# Oryza sativa Os09g0512800, Os09g0512800 protein

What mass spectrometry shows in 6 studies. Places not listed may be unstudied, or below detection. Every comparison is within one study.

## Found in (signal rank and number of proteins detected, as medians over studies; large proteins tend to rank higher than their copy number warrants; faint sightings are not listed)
• leaf — no. 2300 of 7700 (4 studies, 1800 to 2800)
• seedling — no. 2900 of 4200 (1 study)
• shoot (Oryza sativa with Rhizoctonia solani) — no. 3000 of 4300 (1 study)
• seed — no. 3700 of 6000 (1 study)

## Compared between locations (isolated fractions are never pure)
• Oryza sativa; seed vs leaf: 3.1-fold lower (n=3)